NAP1L4 Nucleosome assembly protein 1-like 4 in Homo sapiens (entries 1 to 282 of 1131)

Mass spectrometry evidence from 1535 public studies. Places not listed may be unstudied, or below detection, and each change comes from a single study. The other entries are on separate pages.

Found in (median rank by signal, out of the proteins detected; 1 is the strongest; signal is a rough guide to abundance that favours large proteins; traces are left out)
iPSC-derived midbrain progenitor cells [no. 110 of 6700 (1 study)]
lymphoma cell lines [no. 200 of 9100 (1 study)]
NT2-D1 cells [no. 160 of 4800 (1 study)]
NT2 cells [no. 180 of 6100 (2 studies, 120 to 240)]
germinal vesicle oocytes [no. 190 of 6000 (1 study)]
2-cell embryo [no. 190 of 6100 (1 study)]
bone marrow reticulocytes [no. 110 of 1700 (1 study)]
MD55A3 cells [no. 240 of 7700 (1 study)]
NCI-H660 cells [no. 260 of 9500 (1 study)]
143B cells [no. 180 of 4500 (1 study)]
stem cell-derived islets [no. 200 of 4700 (1 study)]
HCT-15 cells [no. 230 of 5900 (2 studies, 150 to 310)]
MFM223 and MDA-MB-231 cells [no. 260 of 6900 (1 study)]
iPSC-derived neural stem cells (Homo sapiens with Zika virus) [no. 120 of 1500 (1 study)]
iPSC-derived astrocytes (Homo sapiens with JC polyomavirus) [no. 270 of 7600 (1 study)]
reticulocytes [no. 110 of 1200 (1 study)]
Ishikawa cells [no. 240 of 5400 (2 studies)]
RC-K8 cells [no. 290 of 7800 (1 study)]
Merkel cell carcinoma xenograft tumor (Homo sapiens with Mus musculus) [no. 360 of 11000 (1 study)]
BeWo b30 cells [no. 230 of 4000 (1 study)]
Panc-1 cells [no. 280 of 5600 (8 studies, middle half 190 to 450)]
SK-MEL-147 cells [no. 340 of 8000 (1 study)]
KGN cells [no. 240 of 4100 (3 studies, 150 to 500)]
pluripotent stem cell-derived neurons [no. 240 of 4100 (1 study)]
EGI-1 cells [no. 300 of 5800 (1 study)]
BLM cells [no. 340 of 7700 (1 study)]
LX-2 cells [no. 330 of 7300 (2 studies, 200 to 460)]
Flp-In T-REx 293 cells [no. 360 of 8300 (1 study)]
frontal lobe [no. 220 of 3000 (1 study)]
thymus [no. 220 of 3100 (1 study)]
neural stem cells [no. 370 of 8400 (2 studies, 360 to 380)]
H9 embryonic stem cells [no. 280 of 4600 (1 study)]
MNT-1 cells [no. 320 of 5800 (2 studies, 280 to 360)]
cerebral organoids [no. 310 of 5400 (9 studies, middle half 270 to 400)]
COR-L24 cells [no. 390 of 8500 (1 study)]
MM.1S cells [no. 330 of 5600 (8 studies, middle half 290 to 380)]
EA.hy926 cells [no. 400 of 7900 (2 studies, 320 to 480)]
SK-N-BE(2) cells [no. 360 of 6600 (2 studies, 220 to 510)]
NLF cells [no. 270 of 3600 (1 study)]
OPM-2 cells [no. 410 of 8100 (1 study)]
SK-MEL-239 cells [no. 310 of 4700 (1 study)]
pluripotent stem cells [no. 340 of 5600 (1 study)]
brain organoids (Homo sapiens with Oropouche virus) [no. 330 of 5200 (1 study)]
MOLT-4 cells [no. 340 of 5600 (2 studies, 320 to 370)]
CD3+ T cells [no. 260 of 3100 (1 study)]
SW1463 cells [no. 440 of 8600 (1 study)]
A431/CCKBR cells [no. 280 of 3500 (1 study)]
OMM2.5 cells [no. 280 of 3400 (1 study)]
regulatory T cells [no. 270 of 3100 (1 study)]
naive T cells [no. 370 of 5400 (1 study)]
iPSC-derived dopaminergic neurons [no. 470 of 8800 (1 study)]
AMO-1 cells [no. 320 of 3900 (2 studies, 240 to 390)]
SH-SY5Y cells [no. 430 of 7100 (16 studies, middle half 310 to 660)]
LM3 cells [no. 380 of 5300 (1 study)]
cardiac organoids [no. 380 of 5200 (2 studies, 290 to 460)]
hESC-derived organoids [no. 450 of 7200 (1 study)]
hCMEC/D3 cells [no. 390 of 5500 (2 studies, 310 to 470)]
conventional CD4+ T cells [no. 290 of 3000 (1 study)]
choroid plexus organoids [no. 420 of 6300 (1 study)]
Ramos cells [no. 360 of 4500 (5 studies, 90 to 670)]
luminal progenitor cells [no. 410 of 5800 (1 study)]
Jurkat cells [no. 400 of 5600 (19 studies, middle half 310 to 580)]
iPSC-derived myoblasts [no. 410 of 5700 (1 study)]
iPSC-derived midbrain dopaminergic neurons [no. 440 of 6800 (2 studies, 370 to 520)]
PeTa cells [no. 330 of 3700 (1 study)]
trophectoderm-like cells [no. 500 of 8600 (1 study)]
LP-1 cells [no. 490 of 8100 (1 study)]
hTERT RPE-1 cells [no. 460 of 7100 (3 studies, 190 to 1200)]
HGEK-16 gingival keratinocytes (Homo sapiens with Aggregatibacter actinomycetemcomitans) [no. 320 of 3300 (1 study)]
differentiated neural progenitor cells [no. 420 of 5900 (1 study)]
SW480 cells [no. 440 of 6500 (9 studies, middle half 350 to 800)]
DLD-1 cells [no. 340 of 3800 (9 studies, middle half 290 to 360)]
prostate cancer cells [no. 470 of 7100 (3 studies, 390 to 2100)]
HGEK-16 gingival keratinocytes (Homo sapiens with Aggregatibacter aphrophilus) [no. 320 of 3300 (1 study)]
DAOY cells [no. 430 of 5900 (2 studies, 390 to 480)]
patient-derived tumoroids [no. 470 of 6600 (1 study)]
medulloblastoma [no. 500 of 7700 (2 studies, 490 to 520)]
activated CD4+ T cells [no. 340 of 3400 (1 study)]
WaGa cells (Homo sapiens with Merkel cell polyomavirus) [no. 370 of 4200 (1 study)]
CD34+ hematopoietic stem/progenitor cells [no. 480 of 7000 (1 study)]
A431 cells [no. 450 of 6200 (4 studies, 430 to 880)]
QBI-293 cells [no. 480 of 7000 (1 study)]
K562 cells [no. 450 of 5900 (23 studies, middle half 320 to 740)]
HGEK-16 gingival keratinocytes [no. 330 of 3100 (1 study)]
medulloblastoma tumor [no. 540 of 8300 (1 study)]
SaOS-2 cells [no. 490 of 7000 (1 study)]
CD4+ T cells [no. 430 of 5200 (4 studies, 300 to 1300)]
kidney organoids [no. 370 of 3800 (2 studies, 340 to 390)]
cortical neurons [no. 280 of 2200 (1 study)]
Panc 10.05 cells [no. 440 of 5500 (1 study)]
OVCAR-8 cells [no. 470 of 6000 (3 studies, 440 to 890)]
naive pluripotent stem cells [no. 390 of 4300 (1 study)]
BEAS-2B cells [no. 300 of 2500 (3 studies, 300 to 570)]
VL-17A cells [no. 470 of 6100 (1 study)]
iPSC-derived cardiac cells [no. 500 of 6800 (1 study)]
AGS cells [no. 440 of 5300 (3 studies, 340 to 470)]
cortical organoids [no. 420 of 4800 (5 studies, 110 to 760)]
BE(2)-C cells [no. 450 of 5400 (2 studies, 370 to 540)]
colon cancer cells [no. 480 of 6100 (1 study)]
LM2 cells [no. 530 of 7400 (1 study)]
Mast97 cells [no. 580 of 8700 (1 study)]
HGEK-16 gingival keratinocytes (Homo sapiens with Aggregatibacter aphrophilus with Aggregatibacter actinomycetemcomitans) [no. 360 of 3300 (1 study)]
CD8+ CAR-T cells [no. 500 of 6400 (1 study)]
MKL-1 cells (Homo sapiens with Merkel cell polyomavirus) [no. 390 of 3900 (1 study)]
PSN1 cells [no. 590 of 8900 (1 study)]
memory T cells [no. 460 of 5500 (1 study)]
PANC-1 and stellate cell co-culture [no. 290 of 2200 (1 study)]
peripheral blood mononuclear cells [no. 480 of 5900 (5 studies, 430 to 1700)]
glioblastoma tumor [no. 360 of 3100 (1 study)]
iPSC-derived retinal pigment epithelium [no. 550 of 7600 (1 study)]
blastocyst [no. 480 of 5800 (1 study)]
A2780 cells [no. 500 of 6100 (4 studies, 360 to 630)]
RD cells [no. 560 of 7700 (2 studies, 400 to 730)]
MAST109 cells [no. 600 of 8700 (1 study)]
NALM-6 cells [no. 580 of 8100 (1 study)]
induced regulatory T cells [no. 380 of 3500 (1 study)]
NBL-S cells [no. 400 of 3900 (1 study)]
C3A cells [no. 380 of 3400 (1 study)]
iPSC-derived cortical neurons [no. 480 of 5500 (2 studies, 420 to 540)]
Kasumi-1 cells [no. 440 of 4500 (3 studies, 430 to 820)]
H292 cells [no. 270 of 1700 (1 study)]
OVCAR-3 cells [no. 570 of 7300 (3 studies, 430 to 2200)]
SK-HEP-1 cells [no. 400 of 3600 (1 study)]
SNU-387 cells [no. 540 of 6300 (2 studies, 520 to 550)]
LPS141 cells [no. 550 of 6600 (1 study)]
HMy2.C1R cells [no. 600 of 7700 (1 study)]
HEK293T cells [no. 490 of 5100 (48 studies, middle half 360 to 820)]
BJ-5ta cells [no. 550 of 6400 (1 study)]
CD8+ T cell clones [no. 370 of 2800 (1 study)]
T cells [no. 430 of 3700 (7 studies, 210 to 630)]
pericytes (Homo sapiens with Human immunodeficiency virus 1 with Severe acute respiratory syndrome coronavirus 2) [no. 560 of 6500 (1 study)]
QH cells [no. 420 of 3500 (1 study)]
intestinal epithelial cell monolayers [no. 520 of 5500 (1 study)]
HPNE cells [no. 500 of 4900 (1 study)]
ABC-1 cells [no. 410 of 3300 (1 study)]
umbilical cord blood [no. 330 of 2200 (1 study)]
DKFZ-BT66 cells [no. 540 of 5700 (1 study)]
SK-N-BE(2) cells (Homo sapiens with Human alphaherpesvirus 3) [no. 530 of 5600 (1 study)]
cultured cancer cells [no. 650 of 8300 (1 study)]
SK-N-SH cells (Homo sapiens with Japanese encephalitis virus) [no. 400 of 3200 (1 study)]
iPSC-derived neurons [no. 590 of 6800 (6 studies, 360 to 890)]
H4 neuroglioma cells [no. 420 of 3500 (1 study)]
kidney endothelial cells [no. 660 of 8500 (1 study)]
lung endothelial cells [no. 660 of 8500 (1 study)]
dental pulp stem cells [no. 480 of 4400 (1 study)]
SW620 cells [no. 520 of 5000 (6 studies, 300 to 740)]
induced neurons [no. 560 of 5900 (5 studies, 9 to 590)]
red blood cells [no. 190 of 650 (6 studies, 140 to 390)]
A549 cells (Homo sapiens with Simian adenovirus Y25 with Severe acute respiratory syndrome coronavirus 2) [no. 590 of 6400 (1 study)]
SK-MEL-2 cells [no. 600 of 6600 (1 study)]
KMS-34 cells [no. 500 of 4700 (1 study)]
mammary xenograft tumor (Homo sapiens with Mus musculus) [no. 660 of 8100 (1 study)]
SW1990 cells [no. 620 of 7000 (1 study)]
brain endothelial cells [no. 690 of 8500 (1 study)]
induced pluripotent stem cells [no. 620 of 7000 (20 studies, middle half 340 to 830)]
pancreatic cancer cell lines [no. 440 of 3500 (1 study)]
SNU-423 cells [no. 610 of 6600 (1 study)]
SK-N-SH cells [no. 430 of 3300 (1 study)]
KCNR cells [no. 700 of 8700 (1 study)]
HepG2 cells [no. 580 of 6000 (20 studies, middle half 460 to 710)]
HMEC-1 cells [no. 440 of 3300 (1 study)]
PC-3 cells [no. 580 of 5800 (10 studies, middle half 330 to 930)]
lens [no. 220 of 880 (2 studies, 180 to 270)]
MV4-11 cells [no. 610 of 6300 (6 studies, 180 to 830)]
pericytes (Homo sapiens with Severe acute respiratory syndrome coronavirus 2) [no. 620 of 6500 (1 study)]
skeletal muscle interstitial fluid [no. 150 of 380 (1 study)]
cardiac endothelial cells [no. 700 of 8400 (1 study)]
SK-N-SH cells (Homo sapiens with West Nile virus) [no. 440 of 3200 (1 study)]
kidney tubules [no. 540 of 5000 (1 study)]
HK-2 cells (Homo sapiens with Severe acute respiratory syndrome coronavirus 2) [no. 510 of 4300 (1 study)]
SK-OV-3 cells [no. 490 of 3900 (5 studies, 190 to 630)]
H1299 cells [no. 670 of 7300 (3 studies, 110 to 1400)]
1BR3-hTERT cells [no. 670 of 7400 (1 study)]
retina [no. 500 of 4100 (2 studies, 370 to 630)]
spleen [no. 450 of 3200 (1 study)]
TT cells [no. 710 of 8100 (1 study)]
pancreatic neuroendocrine neoplasm [no. 660 of 7000 (1 study)]
keratinocytes [no. 500 of 4100 (6 studies, 220 to 1100)]
U2OS cells [no. 570 of 5200 (18 studies, middle half 340 to 830)]
glioma stem cells [no. 670 of 7000 (3 studies, 380 to 900)]
induced hepatocytes [no. 610 of 5900 (1 study)]
nasal epithelium ALI culture [no. 520 of 4300 (1 study)]
patient-derived glioblastoma cells [no. 510 of 4100 (1 study)]
embryonic stem cells [no. 680 of 7100 (6 studies, 320 to 2200)]
CD8+ T cells [no. 390 of 2400 (4 studies, 260 to 610)]
neural stem cell spheroids [no. 410 of 2600 (1 study)]
SK-BR-3 cells [no. 600 of 5600 (3 studies, 180 to 2100)]
HCC1937 cells [no. 520 of 4100 (1 study)]
cancer cell lines [no. 670 of 6900 (2 studies, 540 to 810)]
skeletal muscle organoids [no. 250 of 920 (1 study)]
A549-ACE2 cells (Homo sapiens with Severe acute respiratory syndrome-related coronavirus) [no. 620 of 5700 (1 study)]
WM-266-4 cells [no. 400 of 2500 (1 study)]
A549 cells (Homo sapiens with Influenza A virus) [no. 690 of 7100 (4 studies, 440 to 3200)]
RS4;11 cells [no. 620 of 5800 (1 study)]
nasal epithelium ALI culture (Homo sapiens with Severe acute respiratory syndrome coronavirus 2) [no. 540 of 4300 (1 study)]
HFF-1 cells [no. 560 of 4700 (4 studies, 460 to 1200)]
dorsolateral prefrontal cortex [no. 440 of 2800 (1 study)]
SW480 and SW620 cells [no. 500 of 3700 (1 study)]
DKFZ-BT40 cells [no. 620 of 5600 (1 study)]
ALL-SIL cells [no. 480 of 3300 (1 study)]
olfactory neuroepithelial cells [no. 450 of 2900 (1 study)]
CD4+ CAR-T cells [no. 590 of 5100 (1 study)]
A549 cells [no. 650 of 6200 (33 studies, middle half 440 to 870)]
AsPC-1 cells [no. 520 of 4000 (3 studies, 320 to 920)]
Ewing sarcoma cells [no. 720 of 7300 (1 study)]
MCF7 and T47D cells [no. 720 of 7400 (1 study)]
HEK293 cells [no. 610 of 5300 (52 studies, middle half 380 to 870)]
VCaP cells [no. 710 of 7100 (1 study)]
92-1 cells [no. 460 of 2900 (1 study)]
ventricular zone [no. 430 of 2600 (1 study)]
Burkitt lymphoma tumor [no. 590 of 4900 (1 study)]
IMR-32 cells [no. 480 of 3200 (1 study)]
fibroblasts (Homo sapiens with human cytomegalovirus) [no. 690 of 6600 (1 study)]
KARPAS-45 cells [no. 490 of 3400 (1 study)]
synovial fibroblasts [no. 540 of 4100 (2 studies, 330 to 760)]
SKOV3-IP1 cells [no. 680 of 6300 (1 study)]
NCI-H1975 cells [no. 630 of 5500 (2 studies, 400 to 870)]
SNU-C5 cells (Homo sapiens with Escherichia coli) [no. 820 of 9100 (1 study)]
OV81.2 cells [no. 730 of 7200 (1 study)]
bronchial epithelial cells (Homo sapiens with Severe acute respiratory syndrome coronavirus 2) [no. 630 of 5400 (1 study)]
RPTEC/TERT1 cells [no. 500 of 3300 (2 studies, 380 to 620)]
HAP1 cells [no. 720 of 7000 (11 studies, middle half 470 to 940)]
hematopoietic stem cells [no. 510 of 3500 (1 study)]
low-grade serous ovarian carcinoma cell lines [no. 640 of 5500 (1 study)]
AC16 cells (Homo sapiens with Severe acute respiratory syndrome coronavirus 2) [no. 580 of 4400 (1 study)]
SK-MEL-28 cells [no. 730 of 7000 (2 studies, 700 to 760)]
cortical plate [no. 440 of 2600 (1 study)]
articular chondrocytes [no. 740 of 7200 (1 study)]
iPS cells [no. 540 of 3800 (4 studies, 380 to 680)]
meibomian gland carcinoma cells [no. 540 of 3800 (1 study)]
neuroepithelial stem cells [no. 500 of 3200 (1 study)]
SCC13 cells [no. 580 of 4400 (1 study)]
liver metastasis [no. 740 of 7000 (1 study)]
LS1034 cells [no. 780 of 7900 (1 study)]
HepAD38 cells [no. 590 of 4400 (1 study)]
HCT116 cells [no. 630 of 5100 (34 studies, middle half 520 to 820)]
HMC3 cells [no. 800 of 8100 (2 studies, 460 to 1100)]
KG-1a cells [no. 690 of 6000 (1 study)]
MEL202 R625G-DEG cells [no. 790 of 7900 (1 study)]
metastatic pancreatic ductal adenocarcinoma tumor [no. 750 of 7000 (1 study)]
HT-29 cells [no. 760 of 7100 (6 studies, 440 to 1300)]
myoblasts (Homo sapiens with Zika virus) [no. 510 of 3300 (1 study)]
1321N1 cells [no. 930 of 11000 (1 study)]
SNU-C5 cells [no. 800 of 8000 (1 study)]
substantia nigra [no. 630 of 4800 (3 studies, 450 to 850)]
iPSC-derived cardiomyocyte differentiation culture [no. 600 of 4400 (1 study)]
bronchial epithelial cells (Homo sapiens with Severe acute respiratory syndrome-related coronavirus) [no. 670 of 5400 (1 study)]
OCI-AML2 cells [no. 660 of 5200 (2 studies, 400 to 920)]
H4 cells [no. 650 of 5100 (1 study)]
iPSC-derived podocytes [no. 530 of 3400 (1 study)]
A549-ACE2 cells (Homo sapiens with Severe acute respiratory syndrome coronavirus 2) [no. 690 of 5700 (3 studies, 560 to 920)]
HEK293A cells [no. 610 of 4400 (1 study)]
Huh-7 Lunet cells [no. 480 of 2700 (1 study)]
oral squamous cell carcinoma [no. 620 of 4600 (1 study)]
HFF-1 cells (Homo sapiens with Monkeypox virus) [no. 510 of 3000 (1 study)]
HSB-2 cells [no. 530 of 3300 (1 study)]
skin tumor [no. 740 of 6500 (1 study)]
neural retina [no. 260 of 810 (1 study)]
AC16 cells [no. 740 of 6500 (2 studies, 530 to 960)]
ERα-CALUX cells [no. 640 of 4700 (1 study)]
Flp-In 293 cells [no. 810 of 7700 (1 study)]
hepatic progenitor cells [no. 540 of 3400 (1 study)]
HUVEC [no. 720 of 6000 (7 studies, 340 to 1000)]
trophoblast stem cells [no. 670 of 5200 (2 studies, 620 to 730)]
EBC-1 cells [no. 660 of 5000 (2 studies, 550 to 770)]
prostate tumor orthograft (Homo sapiens with Mus musculus) [no. 510 of 3000 (1 study)]
KG-1 cells [no. 740 of 6000 (1 study)]
LGG275 astrocytoma cells [no. 690 of 5300 (1 study)]
RCC4 cells [no. 760 of 6300 (1 study)]
EOL-1 cells [no. 730 of 5900 (1 study)]
N/TERT keratinocytes [no. 650 of 4700 (1 study)]
differentiated SH-SY5Y cells [no. 350 of 1300 (1 study)]
KM12C cells [no. 790 of 6800 (1 study)]
Huh7 cells [no. 800 of 6900 (13 studies, middle half 530 to 1200)]
JeKo-1 cells [no. 720 of 5500 (1 study)]
GAMG cells [no. 800 of 7000 (2 studies, 700 to 910)]
pancreatic duct-like organoids [no. 690 of 5200 (2 studies, 610 to 770)]
telencephalic organoids [no. 740 of 5900 (1 study)]
SUM159PT cells [no. 720 of 5600 (6 studies, 470 to 1400)]
iPSC-derived cardiomyocytes [no. 660 of 4600 (8 studies, middle half 570 to 790)]
HFF-1 cells (Homo sapiens with Human betaherpesvirus 5) [no. 690 of 5100 (1 study)]
LS180 cells [no. 1000 of 11000 (1 study)]